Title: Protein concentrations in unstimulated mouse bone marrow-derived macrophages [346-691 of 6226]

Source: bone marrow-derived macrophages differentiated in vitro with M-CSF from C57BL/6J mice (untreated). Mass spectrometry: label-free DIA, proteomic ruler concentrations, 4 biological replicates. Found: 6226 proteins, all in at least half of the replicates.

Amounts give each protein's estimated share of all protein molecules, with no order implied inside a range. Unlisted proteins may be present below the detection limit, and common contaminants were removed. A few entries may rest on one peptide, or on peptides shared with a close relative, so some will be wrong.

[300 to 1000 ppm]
gene_name	protein_name
Abracl	Costars family protein ABRACL
Ahsa1	Activator of 90 kDa heat shock protein ATPase homolog 1
Alox5ap	Arachidonate 5-lipoxygenase-activating protein
Arf6	ADP-ribosylation factor 6
Atox1	Copper transport protein ATOX1
Atp5c1	ATP synthase subunit gamma
Atp6v1c1	V-type proton ATPase subunit C 1
Canx	Calnexin
Capns1	Calpain small subunit 1
Cat	Catalase
Cct2	T-complex protein 1 subunit beta
Cct3	T-complex protein 1 subunit gamma
Cct4	T-complex protein 1 subunit delta
Cct7	T-complex protein 1 subunit eta
Cct8	T-complex protein 1 subunit theta
Cd180	CD180 antigen
Clic4	Chloride intracellular channel protein 4
Clta	Clathrin light chain
Cmpk2	UMP-CMP kinase 2, mitochondrial
Ctsc	Dipeptidyl peptidase 1
Dars1	Aspartate--tRNA ligase, cytoplasmic
Ddx39b	Spliceosome RNA helicase Ddx39b
Ddx5	Probable ATP-dependent RNA helicase DDX5
Eef1b	Elongation factor 1-beta
Ehd1	EH domain-containing protein 1
Eif4a3	Eukaryotic initiation factor 4A-III
Eno3	Beta-enolase
Etfa	Electron transfer flavoprotein subunit alpha, mitochondrial
F13a1	Coagulation factor XIII A chain
Fabp4	Fatty acid-binding protein, adipocyte
Grb2	Growth factor receptor-bound protein 2
Grn	Progranulin
Hadhb	Trifunctional enzyme subunit beta, mitochondrial
Hnrnpa1	Heterogeneous nuclear ribonucleoprotein A1
Hnrnpc	Heterogeneous nuclear ribonucleoproteins C1/C2
Hnrnpm	Heterogeneous nuclear ribonucleoprotein M
Hpcal1	Hippocalcin-like protein 1
Hsd17b12	Very-long-chain 3-oxoacyl-CoA reductase
Hspa9	Stress-70 protein, mitochondrial
Ifit3	Interferon-induced protein with tetratricopeptide repeats 3
Itgb2	Integrin beta-2
Lamp1	Lysosome-associated membrane glycoprotein 1
Lipa	Lysosomal acid lipase/cholesteryl ester hydrolase
Lrrc59	Leucine-rich repeat-containing protein 59
Lsp1	Lymphocyte-specific protein 1
Mapk3	Mitogen-activated protein kinase 3
Mif	Macrophage migration inhibitory factor
Naga	Alpha-N-acetylgalactosaminidase
Nampt	Nicotinamide phosphoribosyltransferase
Ncl	Nucleolin
Ndufa4	Cytochrome c oxidase subunit NDUFA4
Niban2	Protein Niban 2
Npm1	Nucleophosmin
Pa2g4	Proliferation-associated protein 2G4
Pabpc1	Polyadenylate-binding protein 1
Pcbp2	Poly(rC)-binding protein 2
Pdxk	Pyridoxal kinase
Prdx3	Thioredoxin-dependent peroxide reductase, mitochondrial
Prdx4	Peroxiredoxin-4
Psap	Prosaposin
Psma3	Proteasome subunit alpha type-3
Psma4	Proteasome subunit alpha type-4
Psma5	Proteasome subunit alpha type-5
Psmb2	Proteasome subunit beta type-2
Psmc2	26S proteasome regulatory subunit 7
Ptbp1	Polypyrimidine tract-binding protein 1
Ptges3	Prostaglandin E synthase 3
Pycard	Apoptosis-associated speck-like protein containing a CARD
Ranbp1	Ran-specific GTPase-activating protein
Rap1b	Ras-related protein Rap-1b
Rbm3	RNA-binding protein 3
Rhoa	Transforming protein RhoA
Rpl15	Large ribosomal subunit protein eL15
Rpl3	Large ribosomal subunit protein uL3
Rpl32	Large ribosomal subunit protein eL32
Rpl34	Large ribosomal subunit protein eL34
Rpl35	Large ribosomal subunit protein uL29
Rpl37a	Large ribosomal subunit protein eL43
Rpn1	Dolichyl-diphosphooligosaccharide--protein glycosyltransferase subunit 1
Rps23	Small ribosomal subunit protein uS12
S100a10	Protein S100-A10
Sec22b	Vesicle-trafficking protein SEC22b
Sgpl1	Sphingosine-1-phosphate lyase 1
Slc25a11	Mitochondrial 2-oxoglutarate/malate carrier protein
Slc25a4	ADP/ATP translocase 1
Snrpd1	Small nuclear ribonucleoprotein Sm D1
Snrpe	Small nuclear ribonucleoprotein E
Sod2	Superoxide dismutase [Mn], mitochondrial
Srsf1	Serine/arginine-rich splicing factor 1
St13	Hsc70-interacting protein
Stat1	Signal transducer and activator of transcription
Stmn1	Stathmin
Tcp1	T-complex protein 1 subunit alpha
Tmed9	Transmembrane emp24 domain-containing protein 9
Twf2	Twinfilin-2
Txnrd1	Thioredoxin reductase 1, cytoplasmic
Uba1	Ubiquitin-like modifier-activating enzyme 1
Ube2d2	Ubiquitin-conjugating enzyme E2 D2
Ube2v1	Ubiquitin-conjugating enzyme E2 variant 1
Vps26a	Vacuolar protein sorting-associated protein 26A
Ybx1	Y-box-binding protein 1
Ywhab	14-3-3 protein beta/alpha

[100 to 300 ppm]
gene_name	description
Acaa2	3-ketoacyl-CoA thiolase, mitochondrial
Acadl	Long-chain specific acyl-CoA dehydrogenase, mitochondrial
Aco2	Aconitate hydratase, mitochondrial
Actn1	Alpha-actinin-1
Actr1a	Alpha-centractin
Adh5	Alcohol dehydrogenase class-3
Adss1	Adenylosuccinate synthetase isozyme 1
Ahcy	Adenosylhomocysteinase
Aif1	Allograft inflammatory factor 1
Ak2	Adenylate kinase 2, mitochondrial
Akr1b10	Aldo-keto reductase family 1, member B10 (aldose reductase)
Aldh9a1	4-trimethylaminobutyraldehyde dehydrogenase
Anp32a	Acidic leucine-rich nuclear phosphoprotein 32 family member A
Anp32b	Acidic leucine-rich nuclear phosphoprotein 32 family member B
Anxa7	Annexin A7
Ap2b1	AP-2 complex subunit beta
Ap2m1	AP-2 complex subunit mu
Apeh	Acylamino-acid-releasing enzyme
Apoa1	Apolipoprotein A-I
Arcn1	Coatomer subunit delta
Arl8b	ADP-ribosylation factor-like protein 8B
Asph	Aspartyl/asparaginyl beta-hydroxylase
Atic	Bifunctional purine biosynthesis protein ATIC
Atp1a1	Sodium/potassium-transporting ATPase subunit alpha-1
Atp5f1e	ATP synthase F(1) complex subunit epsilon, mitochondrial
Atp5mk	ATP synthase F(0) complex subunit k, mitochondrial
Atp5pb	ATP synthase peripheral stalk subunit b, mitochondrial
Atp6v0d1	V-type proton ATPase subunit d 1
Atp6v1d	V-type proton ATPase subunit D
Atp6v1h	V-type proton ATPase subunit H
Atpif1	ATP synthase F1 subunit epsilon
B2m	Beta-2-microglobulin
Bax	Apoptosis regulator BAX
Bcap31	B-cell receptor-associated protein 31
C1qb	Complement C1q subcomponent subunit B
Cacybp	Calcyclin-binding protein
Cand1	Cullin-associated NEDD8-dissociated protein 1
Capn2	Calpain-2 catalytic subunit
Cbr1	Carbonyl reductase [NADPH] 1
Cbx3	Cbx3 protein
Cct5	T-complex protein 1 subunit epsilon
Cct6a	T-complex protein 1 subunit zeta
Chmp4b	Charged multivesicular body protein 4b
Copa	Coatomer subunit alpha
Copb1	Coatomer subunit beta
Coro1b	Coronin-1B
Csrp1	Cysteine and glycine-rich protein 1
Ctsl	Procathepsin L
Cyb5a	Cytochrome b5
Cyba	Cytochrome b-245 light chain
Cybb	NADPH oxidase 2
Dab2	Disabled homolog 2
Dctn2	Dynactin subunit 2
Ddost	Dolichyl-diphosphooligosaccharide--protein glycosyltransferase 48 kDa subunit
Ddx3x	ATP-dependent RNA helicase DDX3X
Dhrs1	Dehydrogenase/reductase SDR family member 1
Dld	Dihydrolipoyl dehydrogenase, mitochondrial
Dpp7	Dipeptidyl peptidase 2
Dusp3	Dual specificity protein phosphatase 3
Dync1h1	Cytoplasmic dynein 1 heavy chain 1
Ear6	Ear6 protein
Eif2s1	Eukaryotic translation initiation factor 2 subunit 1
Eif2s2	Eukaryotic translation initiation factor 2 subunit 2
Eif2s3x	Eukaryotic translation initiation factor 2 subunit 3, X-linked
Eif3e	Eukaryotic translation initiation factor 3 subunit E
Elavl1	ELAV-like protein 1
Esyt1	Extended synaptotagmin-1
Evl	Ena/VASP-like protein
Fcgr1	High affinity immunoglobulin gamma Fc receptor I
Fh	Fumarate hydratase, mitochondrial
Fkbp2	Peptidyl-prolyl cis-trans isomerase FKBP2
Folr2	Folate receptor beta
Ganab	Neutral alpha-glucosidase AB
Gba1	Lysosomal acid glucosylceramidase
Gclm	Glutamate--cysteine ligase regulatory subunit
Gla	Alpha-galactosidase A
Glb1	Beta-galactosidase
Glod4	Glyoxalase domain-containing protein 4
Gltp	Glycolipid transfer protein
Gm2a	Ganglioside GM2 activator
Gm49368	Predicted gene, 49368
Gmfb	Glia maturation factor beta
Gmfg	Glia maturation factor gamma
Gns	N-acetylglucosamine-6-sulfatase
Got1	Aspartate aminotransferase, cytoplasmic
Gsto1	Glutathione S-transferase omega-1
Gstp1	Glutathione S-transferase P 1
H2-K1	H-2 class I histocompatibility antigen, K-B alpha chain
Hadha	Trifunctional enzyme subunit alpha, mitochondrial
Hdgf	Hepatoma-derived growth factor
Hk3	Hexokinase-3
Hmga2	High mobility group protein HMGI-C
Hmgb2	High mobility group protein B2
Hmgb3	High mobility group protein B3
Hmox2	Heme oxygenase 2
Hnrnpab	Heterogeneous nuclear ribonucleoprotein A/B
Hnrnpf	Heterogeneous nuclear ribonucleoprotein F
Hnrnpl	Heterogeneous nuclear ribonucleoprotein L
Hsd17b10	17beta-hydroxysteroid dehydrogenase type 10/short chain L-3-hydroxyacyl-CoA dehydrogenase
Hsd17b11	Estradiol 17-beta-dehydrogenase 11
Hspa1l	Heat shock 70 kDa protein 1-like
Hspa2	Heat shock-related 70 kDa protein 2
Hspa4	Heat shock 70 kDa protein 4
Idh2	Isocitrate dehydrogenase [NADP], mitochondrial
Ifi204	Interferon-activable protein 204
Ifit1	Antiviral innate immune response effector IFIT1
Ifit2	Ifit2 protein
Ifitm3	Interferon-induced transmembrane protein 3
Kcnab2	K(+) channel subunit beta-2
Kctd12	BTB/POZ domain-containing protein KCTD12
Kpnb1	Importin subunit beta-1
Lamtor1	Ragulator complex protein LAMTOR1
Lamtor2	Ragulator complex protein LAMTOR2
Lamtor3	Ragulator complex protein LAMTOR3
Lgals3bp	Galectin-3-binding protein
Lmnb1	Lamin-B1
Lpxn	Leupaxin
Lrrc25	Leucine-rich repeat-containing protein 25
Manf	Mesencephalic astrocyte-derived neurotrophic factor
Mapk1	Mitogen-activated protein kinase 1
Mapre1	Microtubule-associated protein RP/EB family member 1
Marcks	Myristoylated alanine-rich C-kinase substrate
Mpeg1	Macrophage-expressed gene 1 protein
Mpp1	55 kDa erythrocyte membrane protein
Mrc1	Macrophage mannose receptor 1
Mvp	Major vault protein
Myo1f	Myosin-1F-like protein
Napa	Alpha-soluble NSF attachment protein
Nars1	Asparagine--tRNA ligase, cytoplasmic
Ncf2	Neutrophil cytosol factor 2
Ncf4	Neutrophil cytosol factor 4
Nherf1	Na(+)/H(+) exchange regulatory cofactor NHE-RF1
Nme3	Nucleoside diphosphate kinase 3
Nme4	Nucleoside diphosphate kinase, mitochondrial
Nono	Non-POU domain-containing octamer-binding protein
Nsf	Vesicle-fusing ATPase
Ola1	Obg-like ATPase 1
Osbpl8	Oxysterol-binding protein-related protein 8
P2rx4	P2X purinoceptor
Pafah1b1	Platelet-activating factor acetylhydrolase IB subunit beta
Pak2	Serine/threonine-protein kinase PAK 2
Pdcd6ip	Programmed cell death 6-interacting protein
Pdia4	Protein disulfide-isomerase A4
Pepd	Xaa-Pro dipeptidase
Pfdn2	Prefoldin subunit 2
Pfkm	ATP-dependent 6-phosphofructokinase, muscle type
Pgls	6-phosphogluconolactonase
Picalm	Phosphatidylinositol-binding clathrin assembly protein
Pla2g15	Lysosomal phospholipase A and acyltransferase
Plec	Plectin
Plekho2	Pleckstrin homology domain-containing family O member 2
Plin3	Perilipin-3
Ppp2ca	Serine/threonine-protein phosphatase 2A catalytic subunit alpha isoform
Ppt1	Palmitoyl-protein thioesterase 1
Prg2	Bone marrow proteoglycan
Prkar1a	cAMP-dependent protein kinase type I-alpha regulatory subunit
Prkcsh	Glucosidase 2 subunit beta
Psma2	Proteasome subunit alpha type-2
Psmb3	Proteasome subunit beta type-3
Psmb4	Proteasome subunit beta type-4
Psmb8	Proteasome subunit beta type-8
Psmc1	26S proteasome regulatory subunit 4
Psmc3	26S proteasome regulatory subunit 6A
Psmc5	26S proteasome regulatory subunit 8
Psmc6	26S proteasome regulatory subunit 10B
Psmd11	26S proteasome non-ATPase regulatory subunit 11
Psmd14	26S proteasome non-ATPase regulatory subunit 14
Psmd2	26S proteasome non-ATPase regulatory subunit 2
Psmd3	26S proteasome non-ATPase regulatory subunit 3
Psmd6	26S proteasome non-ATPase regulatory subunit 6
Psmd8	26S proteasome non-ATPase regulatory subunit 8
Ptgr3	Prostaglandin reductase-3
Ptms	Parathymosin
Qdpr	Dihydropteridine reductase
Rab10	Ras-related protein Rab-10
Rab18	Ras-related protein Rab-18
Rab21	Ras-related protein Rab-21
Rab2a	Ras-related protein Rab-2A
Rab2b	Ras-related protein Rab-2B
Rab32	Ras-related protein Rab-32
Rab43	Ras-related protein Rab-43
Rab8a	Ras-related protein Rab-8A
Rab8b	Ras-related protein Rab-8B
Rac3	Ras-related C3 botulinum toxin substrate 3
Raly	RNA-binding protein Raly
Rap2b	Ras-related protein Rap-2b
Rars1	Arginine--tRNA ligase, cytoplasmic
Reep5	Receptor expression-enhancing protein
Rnpep	Aminopeptidase B
Rpl19	Large ribosomal subunit protein eL19
Rpl29	Large ribosomal subunit protein eL29
Rpl36a	Large ribosomal subunit protein eL42
Rpn2	Dolichyl-diphosphooligosaccharide--protein glycosyltransferase subunit 2
Rps15	Small ribosomal subunit protein uS19
Rsu1	Ras suppressor protein 1
Sar1a	GTP-binding protein SAR1a
Sdha	Succinate dehydrogenase [ubiquinone] flavoprotein subunit, mitochondrial
Sdhb	Succinate dehydrogenase [ubiquinone] iron-sulfur subunit, mitochondrial
Sec61b	Protein transport protein Sec61 subunit beta
Septin2	Septin-2
Set	Protein SET
Sfpq	Splicing factor, proline- and glutamine-rich
Siglec1	Sialoadhesin
Sirpa	Tyrosine-protein phosphatase non-receptor type substrate 1
Slc25a24	Mitochondrial adenyl nucleotide antiporter SLC25A24
Slc37a2	Glucose-6-phosphate exchanger SLC37A2
Slc3a2	Amino acid transporter heavy chain SLC3A2
Snd1	Staphylococcal nuclease domain-containing protein 1
Snrpb/Snrpn	Small nuclear ribonucleoprotein-associated protein B
Snrpg	Small nuclear ribonucleoprotein G
Snu13	NHP2-like protein 1
Snx1	Sorting nexin-1
Snx12	Sorting nexin-12
Spr	Sepiapterin reductase
Sri	Sorcin
Srsf2	Serine/arginine-rich splicing factor 2
Srsf7	Serine/arginine-rich splicing factor 7
Ssr4	Translocon-associated protein subunit delta
Stip1	Stress-induced-phosphoprotein 1
Stom	Stomatin
Stx7	Syntaxin-7
Sub1	Activated RNA polymerase II transcriptional coactivator p15
Sumo3	Small ubiquitin-related modifier 3
Syk	Tyrosine-protein kinase SYK
Syncrip	Heterogeneous nuclear ribonucleoprotein Q
Tapbp	Tapasin
Tbca	Tubulin-specific chaperone A
Tbce	Tubulin-specific chaperone E
Tcirg1	V-type proton ATPase subunit a
Tgm2	Protein-glutamine gamma-glutamyltransferase 2
Tmed10	Transmembrane emp24 domain-containing protein 10
Tmem43	Transmembrane protein 43
Tpp1	Tripeptidyl-peptidase 1
Tubb6	Tubulin beta-6 chain
Tufm	Elongation factor Tu, mitochondrial
Twf1	Twinfilin-1
Txndc17	Thioredoxin domain-containing protein 17
Txnl1	Thioredoxin-like protein 1
Ube2i	SUMO-conjugating enzyme UBC9
Ugt1a7	UDP-glucuronosyltransferase 1A7
Vamp3	Vesicle-associated membrane protein 3
Vapa	Vesicle-associated membrane protein-associated protein A
Vps35	Vacuolar protein sorting-associated protein 35
Ywhaq	14-3-3 protein theta